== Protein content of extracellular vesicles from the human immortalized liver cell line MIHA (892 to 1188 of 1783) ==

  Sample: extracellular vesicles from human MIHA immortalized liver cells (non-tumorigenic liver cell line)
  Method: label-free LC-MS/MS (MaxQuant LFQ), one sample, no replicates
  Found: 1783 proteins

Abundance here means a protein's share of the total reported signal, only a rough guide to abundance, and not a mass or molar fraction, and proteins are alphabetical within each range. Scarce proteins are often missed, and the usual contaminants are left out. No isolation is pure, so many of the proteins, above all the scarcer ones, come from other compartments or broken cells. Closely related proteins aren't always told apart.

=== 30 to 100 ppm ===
Gene name	Protein	Known location
ACAA2	3-ketoacyl-CoA thiolase, mitochondrial	mitochondrion
ACAT1	Acetyl-CoA acetyltransferase, mitochondrial	mitochondrion
ACO2	Aconitate hydratase, mitochondrial	mitochondrion
ACSL1	Long-chain-fatty-acid--CoA ligase 1	mitochondrion and peroxisome
ACSS3	Acyl-CoA synthetase short-chain family member 3, mitochondrial	mitochondrion
ADGRE5	Adhesion G protein-coupled receptor E5	cell membrane and secreted
ADSL	Adenylosuccinate lyase	
ANGPTL4	Angiopoietin-related protein 4	secreted and extracellular space
ANXA2/ANXA2P2	Annexin A2	secreted and extracellular space
AP1G1	AP-1 complex subunit gamma-1	Golgi and cytoplasmic vesicle
AP1M1	AP-1 complex subunit mu-1	Golgi and cytoplasmic vesicle
AP3D1	AP-3 complex subunit delta-1	cytoplasm and Golgi
ARL1	ADP-ribosylation factor-like protein 1	Golgi and membrane
ARMT1	Damage-control phosphatase ARMT1	
ARPC1B	Actin-related protein 2/3 complex subunit 1B	cytoplasm and cytoskeleton
ARRDC1	Arrestin domain-containing protein 1	cell membrane
ATG9A	Autophagy-related protein 9A	preautophagosomal structure membrane and cytoplasmic vesicle
ATL2	Atlastin-2	endoplasmic reticulum
ATP5F1A	ATP synthase F(1) complex subunit alpha, mitochondrial	mitochondrion and cell membrane
BAG2	BAG family molecular chaperone regulator 2	
BHMT	Betaine--homocysteine S-methyltransferase 1	cytoplasm and cytosol
BLVRA	Biliverdin reductase A	cytoplasm and cytosol
BLVRB	Flavin reductase (NADPH)	cytoplasm
BOP1	Ribosome biogenesis protein BOP1	nucleus and nucleolus
BRIX1	Ribosome biogenesis protein BRX1 homolog	nucleus and nucleolus
C2orf72	Uncharacterized protein C2orf72	
CAPN7	Calpain-7	nucleus
CAPZA2	F-actin-capping protein subunit alpha-2	
CCAR2	Cell cycle and apoptosis regulator protein 2	nucleus and cytoplasm
CEMIP2	Cell surface hyaluronidase CEMIP2	cell membrane
CHMP5	Charged multivesicular body protein 5	cytoplasm and cytosol
CLTB	Clathrin light chain B	cytoplasmic vesicle membrane and membrane
CMTR1	Cap-specific mRNA (nucleoside-2'-O-)-methyltransferase 1	nucleus
CNDP2	Cytosolic non-specific dipeptidase	cytoplasm
CNOT1	CCR4-NOT transcription complex subunit 1	cytoplasm and p-body
COG2	Conserved oligomeric Golgi complex subunit 2	Golgi
COG3	Conserved oligomeric Golgi complex subunit 3	Golgi
COG4	Conserved oligomeric Golgi complex subunit 4	cytoplasm and cytosol
COPS3	COP9 signalosome complex subunit 3	cytoplasm and nucleus
COPS4	COP9 signalosome complex subunit 4	cytoplasm and nucleus
COPZ1	Coatomer subunit zeta-1	cytoplasm and Golgi
CORO1A	Coronin-1A	cytoplasm and cytoskeleton
CORO1B	Coronin-1B	cytoplasm and cytoskeleton
CPSF1	Cleavage and polyadenylation specificity factor subunit 1	nucleus and nucleoplasm
CSNK2B	Casein kinase II subunit beta	nucleus
CSTF1	Cleavage stimulation factor subunit 1	nucleus
CTBP1	C-terminal-binding protein 1	cytoplasm and nucleus
CUL4B	Cullin-4B	cytoplasm and nucleus
CYB5B	Cytochrome b5 type B	mitochondrion
DCPS	m7GpppX diphosphatase	cytoplasm and nucleus
DDX18	ATP-dependent RNA helicase DDX18	nucleus and nucleolus
DEK	Protein DEK	nucleus
DHCR24	Delta(24)-sterol reductase	endoplasmic reticulum and Golgi
DKFZp686M0562	Uncharacterized protein DKFZp686M0562	
DNAJB11	DnaJ homolog subfamily B member 11	endoplasmic reticulum
DPEP1	Dipeptidase 1	apical cell membrane and cell projection
DUSP9	Dual specificity protein phosphatase 9	cytoplasm
EDC3	Enhancer of mRNA-decapping protein 3	cytoplasm and p-body
EHD3	EH domain-containing protein 3	recycling endosome membrane and cell membrane
EIF2B4	Translation initiation factor eIF2B subunit delta	cytoplasm and cytosol
EIF2B5	Translation initiation factor eIF2B subunit epsilon	cytoplasm and cytosol
EIF2S2	Eukaryotic translation initiation factor 2 subunit 2	cytoplasm and cytosol
EIF5	Eukaryotic translation initiation factor 5	cytoplasm
EIF5B	Eukaryotic translation initiation factor 5B	cytoplasm
ELAC2	Zinc phosphodiesterase ELAC protein 2	mitochondrion and nucleus
ELOC	Elongin-C	nucleus
ELP3	Elongator complex protein 3	cytoplasm and nucleus
EML2	Echinoderm microtubule-associated protein-like 2	cytoplasm and cytoskeleton
ENO2	Gamma-enolase	cytoplasm and cell membrane
ETF1	Eukaryotic peptide chain release factor subunit 1	cytoplasm
ETFB	Electron transfer flavoprotein subunit beta	mitochondrion
EXOC7	Exocyst complex component 7	cytoplasm and cytosol
EXOSC10	Exosome complex component 10	cytoplasm and nucleus
EXOSC3	Exosome complex component RRP40	cytoplasm and nucleus
FAM98A	Protein FAM98A	
FAM98B	Protein FAM98B	nucleus and cytoplasm
FAP	Prolyl endopeptidase FAP	cell surface and cell membrane
FBL	rRNA 2'-O-methyltransferase fibrillarin	nucleus and nucleolus
FBP1/FBP2	Fructose-1,6-bisphosphatase 1	
FHL1	Four and a half LIM domains protein 1	
FKBP1A	Peptidyl-prolyl cis-trans isomerase FKBP1A	cytoplasm and cytosol
FKBP4	Peptidyl-prolyl cis-trans isomerase FKBP4	cytoplasm and cytosol
FLII	Protein flightless-1 homolog	nucleus and cytoplasm
FN3KRP	Ketosamine-3-kinase	
FTCD	Formimidoyltransferase-cyclodeaminase	cytoplasm and cytosol
FUCA2	Plasma alpha-L-fucosidase	secreted
FUT6/FUT5	4-galactosyl-N-acetylglucosaminide 3-alpha-L-fucosyltransferase FUT6	Golgi and secreted
G3BP1	Ras GTPase-activating protein-binding protein 1	cytoplasm and cytosol
GALE	UDP-glucose 4-epimerase	
GEMIN4	Gem-associated protein 4	cytoplasm and nucleus
GFUS	GDP-L-fucose synthase	
GJB1	Gap junction beta-1 protein	cell membrane and cell junction
GLA	Alpha-galactosidase A	lysosome
GLDC	Glycine dehydrogenase (decarboxylating), mitochondrial	mitochondrion
GLO1	Lactoylglutathione lyase	
GMPPA	Mannose-1-phosphate guanylyltransferase regulatory subunit alpha	cytoplasm
GNA11	Guanine nucleotide-binding protein subunit alpha-11	cell membrane and cytoplasm
GNA13	Guanine nucleotide-binding protein subunit alpha-13	cell membrane and melanosome
GNAS	Guanine nucleotide-binding protein G(s) subunit alpha isoforms XLas	cell membrane and apical cell membrane
GNPNAT1	Glucosamine 6-phosphate N-acetyltransferase	Golgi and endosome membrane
GOLIM4	Golgi integral membrane protein 4	Golgi and endosome membrane
GOLPH3	Golgi phosphoprotein 3	Golgi and mitochondrion
GTF2I	General transcription factor II-I	cytoplasm and nucleus
HABP2	Factor VII-activating protease	secreted
HK2	Hexokinase-2	mitochondrion and cytoplasm
HNRNPA2B1	Heterogeneous nuclear ribonucleoproteins A2/B1	nucleus and nucleoplasm
HNRNPUL2	Heterogeneous nuclear ribonucleoprotein U-like protein 2	nucleus
HS2ST1	Heparan sulfate 2-O-sulfotransferase 1	Golgi
HS3ST3B1/HS3ST3A1	Heparan sulfate glucosamine 3-O-sulfotransferase 3B1	Golgi
HSPA13	Heat shock 70 kDa protein 13	microsome and endoplasmic reticulum
HUWE1	E3 ubiquitin-protein ligase HUWE1	cytoplasm and nucleus
IDI1	Isopentenyl-diphosphate Delta-isomerase 1	peroxisome
IFITM2	Interferon-induced transmembrane protein 2	cell membrane and lysosome
IGF2	Insulin-like growth factor 2	secreted
IGF2BP2	Insulin-like growth factor 2 mRNA-binding protein 2	nucleus and cytoplasm
IGF2BP3	Insulin-like growth factor 2 mRNA-binding protein 3	nucleus and cytoplasm
ITPA	Inosine triphosphate pyrophosphatase	cytoplasm
JAK1	Tyrosine-protein kinase JAK1	endomembrane system
KIAA2013	Uncharacterized protein KIAA2013	membrane
KIDINS220	Kinase D-interacting substrate of 220 kDa	membrane and late endosome
KLC1	Kinesin light chain 1	
KLC4	Kinesin light chain 4	cytoplasm and cytoskeleton
KPNA6/KPNA5	Importin subunit alpha-7	
KRT19	Keratin, type I cytoskeletal 19	
LAMTOR3	Ragulator complex protein LAMTOR3	late endosome membrane
LARP1	La-related protein 1	cytoplasm and cytoplasmic granule
LGALSL	Galectin-related protein	
LOX	Protein-lysine 6-oxidase	secreted and extracellular space
LRBA	Lipopolysaccharide-responsive and beige-like anchor protein	cell membrane and endoplasmic reticulum
LRRC1	Leucine-rich repeat-containing protein 1	cytoplasm and membrane
MAT1A	S-adenosylmethionine synthase isoform type-1	
MBTPS1	Membrane-bound transcription factor site-1 protease	endoplasmic reticulum and Golgi
MCFD2	Multiple coagulation factor deficiency protein 2	endoplasmic reticulum and Golgi
MDH1	Malate dehydrogenase, cytoplasmic	cytoplasm and cytosol
MDK	Midkine	secreted
MEP1A	Meprin A subunit alpha	membrane
MMS19	MMS19 nucleotide excision repair protein homolog	nucleus and cytoplasm
MPZL1	Myelin protein zero-like protein 1	membrane
MSH6	DNA mismatch repair protein Msh6	nucleus and chromosome
MTA2	Metastasis-associated protein MTA2	nucleus
MTAP	S-methyl-5'-thioadenosine phosphorylase	cytoplasm and nucleus
MTOR	Serine/threonine-protein kinase mTOR	lysosome and endoplasmic reticulum
MYRF	Myelin regulatory factor	endoplasmic reticulum and nucleus
NADK2	NAD kinase 2, mitochondrial	mitochondrion
NAGK	N-acetyl-D-glucosamine kinase	
NAGPA	N-acetylglucosamine-1-phosphodiester alpha-N-acetylglucosaminidase	Golgi
NAT10	RNA cytidine acetyltransferase	nucleus and nucleolus
NDUFS1	NADH-ubiquinone oxidoreductase 75 kDa subunit, mitochondrial	mitochondrion
NDUFV1	NADH dehydrogenase [ubiquinone] flavoprotein 1, mitochondrial	mitochondrion
NEDD4L	E3 ubiquitin-protein ligase NEDD4-like	cytoplasm and Golgi
NIBAN2	Protein Niban 2	cytoplasm and cytosol
NPLOC4	Nuclear protein localization protein 4 homolog	cytoplasm and cytosol
NRAS/HRAS	GTPase NRas	cell membrane and Golgi
NRP2	Neuropilin-2	membrane and secreted
NSUN2	RNA cytosine C(5)-methyltransferase NSUN2	nucleus and nucleolus
NUCB1	Nucleobindin-1	Golgi and cytoplasm
OCLN	Occludin	cell membrane and cell junction
OLFML3	Olfactomedin-like protein 3	secreted
OPLAH	5-oxoprolinase	cytoplasm and cytosol
P3H1	Prolyl 3-hydroxylase 1	endoplasmic reticulum and secreted
PARK7	Parkinson disease protein 7	cell membrane and cytoplasm
PCDH12	Protocadherin-12	cell membrane and cell junction
PCOLCE	Procollagen C-endopeptidase enhancer 1	secreted
PDS5B	Sister chromatid cohesion protein PDS5 homolog B	nucleus
PEG3	Paternally-expressed gene 3 protein	nucleus and cytoplasm
PIK3C2A	Phosphatidylinositol 4-phosphate 3-kinase C2 domain-containing subunit alpha	cell membrane and cytoplasmic vesicle
PIP4P1	Type 1 phosphatidylinositol 4,5-bisphosphate 4-phosphatase	late endosome membrane and lysosome
PLK1	Serine/threonine-protein kinase PLK1	nucleus and chromosome
POLD1	DNA polymerase delta catalytic subunit	nucleus
POLR1D	DNA-directed RNA polymerases I and III subunit RPAC2	nucleus and nucleolus
POLR2C	DNA-directed RNA polymerase II subunit RPB3	nucleus
POLR3B	DNA-directed RNA polymerase III subunit RPC2	nucleus and cytoplasm
PPP4C	Serine/threonine-protein phosphatase 4 catalytic subunit	cytoplasm and nucleus
PPP6C	Serine/threonine-protein phosphatase 6 catalytic subunit	mitochondrion and cytoplasm
PRCP	Lysosomal Pro-X carboxypeptidase	lysosome
PRKAR2A	cAMP-dependent protein kinase type II-alpha regulatory subunit	cytoplasm and cell membrane
PRKCB/PRKCA	Protein kinase C beta type	cytoplasm and nucleus
PRPF4	U4/U6 small nuclear ribonucleoprotein Prp4	nucleus
PRPSAP1	Phosphoribosyl pyrophosphate synthase-associated protein 1	
PRPSAP2	Phosphoribosyl pyrophosphate synthase-associated protein 2	
PRRC1	Protein PRRC1	Golgi and cytoplasm
PSMA1	Proteasome subunit alpha type-1	cytoplasm and nucleus
PSMA2	Proteasome subunit alpha type-2	cytoplasm and nucleus
PSMA5	Proteasome subunit alpha type-5	cytoplasm and nucleus
PSMB3	Proteasome subunit beta type-3	cytoplasm and nucleus
PSMD4	26S proteasome non-ATPase regulatory subunit 4	
PSMD5	26S proteasome non-ATPase regulatory subunit 5	
PTBP1	Polypyrimidine tract-binding protein 1	nucleus
PTK7	Inactive tyrosine-protein kinase 7	membrane and cell junction
PTTG1IP	Pituitary tumor-transforming gene 1 protein-interacting protein	membrane and cytoplasm
QSOX1	Sulfhydryl oxidase 1	Golgi and secreted
QSOX2	Sulfhydryl oxidase 2	membrane and secreted
QTRT1	Queuine tRNA-ribosyltransferase catalytic subunit 1	cytoplasm and mitochondrion
RAB21	Ras-related protein Rab-21	endoplasmic reticulum and Golgi
RAB22A	Ras-related protein Rab-22A	endosome membrane and cell membrane
RAB35	Ras-related protein Rab-35	cell membrane and membrane
RAB8A	Ras-related protein Rab-8A	cell membrane and Golgi
RABGGTA	Geranylgeranyl transferase type-2 subunit alpha	
RAE1	mRNA export factor RAE1	cytoplasm and nucleus
RALB	Ras-related protein Ral-B	cell membrane and midbody
RAP1A	Ras-related protein Rap-1A	cell membrane and cytoplasm
RBM14	RNA-binding protein 14	nucleus and nucleolus
RFC4	Replication factor C subunit 4	nucleus
RNF128	E3 ubiquitin-protein ligase RNF128	cytoplasm and endomembrane system
RNF40	E3 ubiquitin-protein ligase BRE1B	nucleus
RNH1	Ribonuclease inhibitor	cytoplasm and nucleus
RO60	RNA-binding protein RO60	cytoplasm
RPL11	Large ribosomal subunit protein uL5	nucleus and nucleolus
RPL13	Large ribosomal subunit protein eL13	cytoplasm
RPL17	Large ribosomal subunit protein uL22	cytoplasm
RPL18A	Large ribosomal subunit protein eL20	cytoplasm
RPL27A	Large ribosomal subunit protein uL15	cytoplasm
RPL28	Large ribosomal subunit protein eL28	cytoplasm
RPL4	Large ribosomal subunit protein uL4	cytoplasm
RPL6	Large ribosomal subunit protein eL6	cytoplasm and cytosol
RPL8	Large ribosomal subunit protein uL2	cytoplasm
RPS14	Small ribosomal subunit protein uS11	cytoplasm and nucleus
RPS25	Small ribosomal subunit protein eS25	cytoplasm
RPS26/RPS26P11	Small ribosomal subunit protein eS26	cytoplasm and cytosol
RPS27/RPS27L	Small ribosomal subunit protein eS27	cytoplasm and nucleus
RPS4Y1	Small ribosomal subunit protein eS4, Y isoform 1	
RTN3	Reticulon-3	endoplasmic reticulum and Golgi
SAMD9L	Sterile alpha motif domain-containing protein 9-like	early endosome and mitochondrion
SCFD1	Sec1 family domain-containing protein 1	cytoplasm and endoplasmic reticulum
SEC22B	Vesicle-trafficking protein SEC22b	endoplasmic reticulum and Golgi
SEC24C	Protein transport protein Sec24C	cytoplasmic vesicle and copii-coated vesicle membrane
SERPINH1	Serpin H1	endoplasmic reticulum
SET/SETSIP	Protein SET	cytoplasm and cytosol
SF3A1	Splicing factor 3A subunit 1	nucleus
SF3B6	Splicing factor 3B subunit 6	nucleus
SGTA	Small glutamine-rich tetratricopeptide repeat-containing protein alpha	cytoplasm and nucleus
SH3GL1	Endophilin-A2	cytoplasm and early endosome membrane
SKIC2	Superkiller complex protein 2	nucleus and cytoplasm
SLC1A2	Excitatory amino acid transporter 2	cell membrane
SLC20A1	Sodium-dependent phosphate transporter 1	cell membrane
SLC2A2	Solute carrier family 2, facilitated glucose transporter member 2	cell membrane
SLC38A3	Sodium-coupled neutral amino acid transporter 3	cell membrane and basolateral cell membrane
SMC2	Structural maintenance of chromosomes protein 2	nucleus and cytoplasm
SMC4	Structural maintenance of chromosomes protein 4	nucleus and cytoplasm
SMIM1	Small integral membrane protein 1	cell membrane
SMN1	Survival motor neuron protein	nucleus and gem
SMU1	WD40 repeat-containing protein SMU1	cytoplasm and nucleus
SNRPA1	U2 small nuclear ribonucleoprotein A'	nucleus
SNRPD3	Small nuclear ribonucleoprotein Sm D3	cytoplasm and cytosol
SNRPE	Small nuclear ribonucleoprotein E	cytoplasm and cytosol
SNU13	NHP2-like protein 1	nucleus and nucleolus
SNX6	Sorting nexin-6	early endosome and early endosome membrane
SOD1	Superoxide dismutase [Cu-Zn]	cytoplasm and nucleus
SPTLC1	Serine palmitoyltransferase 1	endoplasmic reticulum
SRP54	Signal recognition particle subunit SRP54	nucleus and cytoplasm
SRP68	Signal recognition particle subunit SRP68	cytoplasm and nucleus
SRSF10	Serine/arginine-rich splicing factor 10	nucleus and cytoplasm
ST13/ST13P4	Hsc70-interacting protein	cytoplasm
ST6GAL1	Beta-galactoside alpha-2,6-sialyltransferase 1	Golgi and secreted
STARD10	START domain-containing protein 10	cell projection and cilium
STEAP3	Metalloreductase STEAP3	endosome membrane
STRN3	Striatin-3	cytoplasm and membrane
STX4	Syntaxin-4	cell membrane and cell projection
STX8	Syntaxin-8	membrane
SUPT5H	Transcription elongation factor SPT5	nucleus
SVEP1	Sushi, von Willebrand factor type A, EGF and pentraxin domain-containing protein 1	secreted and nucleus
TEP1	Telomerase protein component 1	nucleus and chromosome
THBS1	Thrombospondin-1	secreted and cell surface
THOC5	THO complex subunit 5	nucleus and cytoplasm
TJP2	Tight junction protein 2	cell junction and adherens junction
TM9SF1	Transmembrane 9 superfamily member 1	lysosome and cytoplasmic vesicle
TMED2	Transmembrane emp24 domain-containing protein 2	cytoplasmic vesicle membrane and cytoplasmic vesicle
TMEM106B	Transmembrane protein 106B	late endosome membrane and lysosome
TNFRSF10A	Tumor necrosis factor receptor superfamily member 10A	cell membrane and membrane raft
TNPO3	Transportin-3	nucleus and cytoplasm
TOM1	Target of Myb1 membrane trafficking protein	cytoplasm and endosome membrane
TSN	Translin	cytoplasm and nucleus
TST	Thiosulfate sulfurtransferase	mitochondrion
TUBGCP4	Gamma-tubulin complex component 4	cytoplasm and cytoskeleton
TUFM	Elongation factor Tu, mitochondrial	mitochondrion
TXNL1	Thioredoxin-like protein 1	cytoplasm and nucleus
UAP1	UDP-N-acetylhexosamine pyrophosphorylase	cytoplasm and cytosol
UBA3	NEDD8-activating enzyme E1 catalytic subunit	
UBA6	Ubiquitin-like modifier-activating enzyme 6	
UFL1	E3 UFM1-protein ligase 1	endoplasmic reticulum and cytoplasm
USP14	Ubiquitin carboxyl-terminal hydrolase 14	cytoplasm and cell membrane
USP8	Ubiquitin carboxyl-terminal hydrolase 8	cytoplasm and nucleus
VAMP7	Vesicle-associated membrane protein 7	cytoplasmic vesicle and secretory vesicle membrane
VCAM1	Vascular cell adhesion protein 1	cell membrane and secreted
VPS25	Vacuolar protein-sorting-associated protein 25	cytoplasm and endosome membrane
VPS26A	Vacuolar protein sorting-associated protein 26A	cytoplasm and endosome membrane
VPS37C	Vacuolar protein sorting-associated protein 37C	late endosome membrane
VPS4A	Vacuolar protein sorting-associated protein 4A	late endosome membrane and midbody
WDFY1	WD repeat and FYVE domain-containing protein 1	early endosome
WDR26	WD repeat-containing protein 26	cytoplasm and nucleus
WDR82	WD repeat-containing protein 82	nucleus and chromosome
WWP2	NEDD4-like E3 ubiquitin-protein ligase WWP2	nucleus
XPOT	Exportin-T	nucleus and cytoplasm
XYLB	Xylulose kinase	
YES1	Tyrosine-protein kinase Yes	cell membrane and cytoplasm
YIPF2	Protein YIPF2	Golgi and late endosome membrane
ZW10	Centromere/kinetochore protein zw10 homolog	cytoplasm and endoplasmic reticulum